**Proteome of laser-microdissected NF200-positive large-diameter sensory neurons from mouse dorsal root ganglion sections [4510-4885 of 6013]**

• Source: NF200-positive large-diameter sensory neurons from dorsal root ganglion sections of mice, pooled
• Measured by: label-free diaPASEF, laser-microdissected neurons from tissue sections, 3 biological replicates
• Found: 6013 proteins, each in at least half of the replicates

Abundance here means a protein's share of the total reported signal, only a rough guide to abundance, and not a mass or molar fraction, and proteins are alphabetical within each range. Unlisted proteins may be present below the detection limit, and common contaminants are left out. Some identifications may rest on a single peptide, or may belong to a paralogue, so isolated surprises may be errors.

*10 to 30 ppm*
gene,accession
Abca5,Q8K448
Abca8a,Q8K442
Abracl,Q4KML4
Acap2,Q6ZQK5
Aldh3b1,Q80VQ0
Alg5,Q9DB25
Alox5ap,P30355
Angel1,Q8VCU0
Ano6,Q6P9J9
Ap1ar,E9PYF7
Ap3m2,Q8R2R9
Apip,Q9WVQ5
Arhgef10l,A2AWP8
Arl2bp,Q9D385
Arl6ip4,Q9JM93
Asic1,Q6NXK8
Ate1,Q9Z2A5
Atg16l1,Q8C0J2
Avl9,Q80U56
Bag1,Q60739
Bcas2,Q9D287
Bcl2l2,P70345
Bcl7c/Bcl7b/Bcl7a,O08664
Bcs1l,Q9CZP5
Becn1,O88597
Bmpr2,O35607
Bod1,Q5SQY2
Bst2,Q8R2Q8
Btbd2,E9PY28
Btd,Q8CIF4
Bud31,Q6PGH1
Capn7,Q9R1S8
Caskin2,Q8VHK1
Cbr2,P08074
Ccdc149,F6V035
Cdk4,P30285
Cdkl5/Prkd1/Stk36/…,Q3UTQ8
Cep43,Q66JX5
Chdh,Q8BJ64
Ciao3,Q7TMW6
Cisd3,B1AR13
Cln6,Q3U466
Clp1,Q99LI9
Cnnm3,Q32NY4
Coa6,Q8BGD8
Cobll1,Q3UMF0
Coil,Q5SU73
Commd3,Q63829
Commd4,Q9CQ02
Commd5,Q8R395
Cox17,P56394
Cpb2,Q9JHH6
Cr1l,Q64735
Cracd,Q5PR69
Crppa,Q5RJG7
Ctbp2,P56546
Ctsc,P97821
Cttnbp2nl,Q99LJ0
Cxxc1,Q9CWW7
Cyp2j6,O54750
Cyp46a1,Q9WVK8
Daam2,Q80U19
Dcaf6,Q9DC22
Dctn5,Q9QZB9
Ddhd1,Q80YA3
Ddx47,Q9CWX9
Ddx54,Q8K4L0
Dennd6b,Q9D9V7
Dhodh,O35435
Dhx32,Q8BZS9
Dmwd,Q08274
Dnajc18,Q9CZJ9
Dolk,Q8R2Y3
Dph5,Q9CWQ0
Dtymk,P97930
Dzip3,Q7TPV2
Edem3,Q2HXL6
Eef1akmt1,Q9CY45
Eeig2,Q8BQS4
Efnb1,P52795
Ehhadh,Q9DBM2
Elapor1,A2AFS3
Eloa,Q8CB77
Elp4,Q9ER73
Enpep,P16406
Ercc3,P49135
Etfrf1,Q91V16
Exosc6,Q8BTW3
Exosc9,Q9JHI7
Ext2,P70428
Fam120b,Q6RI63
Fam234a,Q8C0Z1
Fam3a,Q9D8T0
Fam89b,Q9QUI1
Farp2,Q91VS8
Fbxl2,Q8BH16
Fbxl20,Q9CZV8
Fbxo3,Q9DC63
Fbxo42,Q6PDJ6
Fbxo7,Q3U7U3
Fcsk,Q7TMC8
Fdx2,Q9CPW2
Ferry3,Q91YN0
Flad1,Q8R123
Fmnl1,Q9JL26
Fn3krp,Q8K274
Fndc3a,Q8BX90
Frmd3,Q8BHD4
Fundc2,Q9D6K8
Fxn,O35943
Gab1,Q9QYY0
Gabbr2,Q80T41
Gap43,P06837
Gas6,Q61592
Gemin4,Q6P6L6
Gemin6,Q9CX53
Gfra2,O08842
Gid8,Q9D7M1
Glipr2,Q9CYL5
Gnptab,Q69ZN6
Gnptg,Q6S5C2
Golm1,Q91XA2
Gprasp1,Q5U4C1
Grcc10,O35127
Gria2,P23819
Gria4,Q9Z2W8
Gss,P51855
Gstt3,Q99L20
Gtf3c3,Q3TMP1
Gtf3c5,Q8R2T8
Gtpbp1,O08582
Gtpbp3,Q923K4
Gtpbp8,Q9CY28
Hdac4,Q6NZM9
Heatr1,G3X9B1
Hemk2,Q6SKR2
Herc4,Q6PAV2
Hmga1,P17095
Hmgb2,P30681
Htra1,Q9R118
Igfbp6,P47880
IntS13,Q8QZV7
Ipo11,Q8K2V6
Ipo13,Q8K0C1
Iqgap2,Q3UQ44
Irf2bp2,E9Q1P8
Isl2,Q9CXV0
Itpkb,B2RXC2
Kcnb1,Q03717
Kcnh7,Q9ER47
Kdm1a,Q6ZQ88
Kif13b,A0A286YCV9
Klc4,Q9DBS5
Lgals3,P16110
Lmbrd1,Q8K0B2
Lrrc8a,Q80WG5
Lrrc8c,Q8R502
Lrrfip1,Q3UZ39
Lyrm7,Q9DA03
Mag,P20917
Maip1,Q8BHE8
Malsu1,Q9CWV0
Man2b1,O09159
Map4k3,Q99JP0
Map9,Q3TRR0
Mavs,Q8VCF0
Mcoln1,Q99J21
Mdn1,J3QMC5
Mef2d,Q63943
Mepce,Q8K3A9
Mest,Q07646
Mettl14,Q3UIK4
Mettl16,Q9CQG2
Mettl26,Q9DCS2
Mex3c,Q05A36
Mfn1,Q811U4
Micall1,Q8BGT6
Mlst8,Q9DCJ1
Mob2,Q8VI63
Mocs2,Q9Z223
Morf4l2,Q9R0Q4
Mrps17,Q9CQE3
mt-Co3,P00416
Mt3,P28184
Mta3,Q924K8
Mturn,Q8CGA4
Mvb12a,Q78HU3
Mxra8,Q9DBV4
Mycbp2,Q7TPH6
Myo1b,P46735
Nap1l5,Q9JJF0
Napsa,O09043
Nbn,Q9R207
Nccrp1,G3X9C2
Ncoa1,P70365
Ndst4,Q9EQW8
Nectin2,P32507
Nelfe,P19426
Nfia,Q02780
Nktr,P30415
Nmt2,O70311
Noc2l,Q9WV70
Nosip,Q9D6T0
Nrxn2,E9Q7X7
Nsg1,Q62092
Nt5c3b,Q3UFY7
Nub1,P54729
Nudt18,Q3U2V3
Nudt7,Q99P30
Ogfod3,Q9D136
Olfm1,O88998
Ormdl2,Q9CQZ0
Ostm1,Q8BGT0
Oxnad1,Q8VE38
P2rx7,Q9Z1M0
P33monox,Q9DBN4
P4htm,Q8BG58
Pam,P97467
Pank2,Q7M753
Paox,Q8C0L6
Pard6b/Pard6g/Pard6a,Q9JK83
Pcdh10,E9PX28
Pde4dip,Q80YT7
Pdk1,Q8BFP9
Pdzd11,Q9CZG9
Pecr,Q99MZ7
Pet100,P0DJE0
Pex1,Q5BL07
Pex13,Q9D0K1
Pex26,Q8BGI5
Phf6,Q9D4J7
Phyhip,Q8K0S0
Pigz,Q8BTP0
Pik3ca,P42337
Plod1,Q9R0E2
Plxna4,Q80UG2
Pnpla7,A2AJ88
Polr2g,P62488
Polr2l,P62876
Ppdpf,Q9CR37
Ppfia1,B2RXQ2
Ppil2,Q9D787
Ppil3,Q9D6L8
Ppox,P51175
Ppp2r2b,Q6ZWR4
Ppp3cc,P48455
Ppp4r4,Q8C0Y0
Prmt6,Q6NZB1
Prpf38a,Q4FK66
Prpf40b,Q80W14
Ptk2,P34152
Ptpre,P49446
Pum2,Q80U58
Pwp1,Q99LL5
QNG1,G3X8U3
Rab12,P35283
Rab23,P35288
Raf1,Q99N57
Ralbp1,Q62172
Rasa3,Q60790
Rbm34,Q8C5L7
Rbsn,Q80Y56
Rcsd1,Q3UZA1
Rdh13,Q8CEE7
Rfk,Q8CFV9
Rgs7bp,Q8BQP9
Rhbdd2,Q8VEK2
Rhoc,Q62159
Rictor,Q6QI06
Ripor1,Q68FE6
Rmdn2,Q8BSE0
Rnf11,Q9QYK7
Rnf31,Q924T7
Rnf40,Q3U319
Rpl7l1,Q9D8M4
Rps19bp1,Q8C6B9
Rps6ka1,P18653
Rps6kb1,Q8BSK8
S100a16,Q9D708
Samd4b,Q80XS6
Scrib,Q80U72
Sephs2,P97364
Serinc5,Q8BHJ6
Serpina3m,Q03734
Serpinb1b,Q8VHP7
Sgip1,Q8VD37
Sh3kbp1,Q8R550
Shc1,P98083
Sin3a,Q60520
Slc17a7,Q3TXX4
Slc1a3,P56564
Slc24a2,Q8BUN9
Slc43a3,A2AVZ9
Slc4a1,P04919
Slc4a1ap,E9PX68
Slc6a17,Q8BJI1
Slc7a1,Q09143
Slc7a14,Q8BXR1
Slit1,Q80TR4
Smarcc1,P97496
Smim29,Q8R043
Smyd2,Q8R5A0
Spata13,Q5DU57
Specc1,Q5SXY1
Specc1l,Q2KN98
St8sia3,Q64689
Stambp,Q9CQ26
Stard13,Q923Q2
Sumo3,Q9Z172
Sun1,Q9D666
Susd6,Q8BGE4
Svip,Q3UZP4
Syt1,P46096
Tacc1,Q6Y685
Tanc2,A2A690
Tbc1d19,Q8VDV7
Tbc1d23,Q8K0F1
Tbc1d9,Q3UYK3
Tfb1m,Q8JZM0
Tgfbrap1,Q3UR70
Thoc6,Q5U4D9
Thoc7,Q7TMY4
Thyn1,Q91YJ3
Tjp2,Q9Z0U1
Tk2,Q9R088
Tm9sf1,Q9DBU0
Tmem126b,Q9D1R1
Tmem131,O70472
Tmem222,Q8BVA2
Tmem41b,Q8K1A5
Tmtc1,Q3UV71
Tor1aip2,Q8BYU6
Tox4,Q8BU11
Tpbgl,Q8C013
Tpm3,P21107
Trappc9,Q3U0M1
Triap1,Q9D8Z2
Trim25,Q61510
Trim32,Q8CH72
Trmt1l,A2RSY6
Tspyl5,Q69ZB3
Ttc13,A0A1L1SSC7
Ttc19,Q8CC21
Ttc39c,Q8VE09
Ttc7b,E9Q6P5
Uaca,Q8CGB3
Ube2q1,Q7TSS2
Ube3b,Q9ES34
Ubr2,Q6WKZ8
Ulk3,Q3U3Q1
Unc13a,Q4KUS2
Urgcp,Q5NCI0
Urm1,Q9D2P4
Usp16,Q99LG0
Usp32,F8VPZ3
Usp39,Q3TIX9
Utp18,Q5SSI6
Vamp5,Q9Z2P8
Vstm2l,Q6PDS0
Vta1,Q9CR26
Wdr26,Q8C6G8
Wdr41,Q3UDP0
Wdr43,Q6ZQL4
Wdr5,P61965
Wdr59,Q8C0M0
Wdr82,Q8BFQ4
Wtap,Q9ER69
Xrcc5,P27641
Xrcc6,P23475
Zc3hc1,Q80YV2
Zdhhc21,Q9D270
Zdhhc3,Q8R173
Zdhhc6,Q9CPV7
Zfand2b,Q91X58
Znf385a,Q8VD12
Znf593,Q9DB42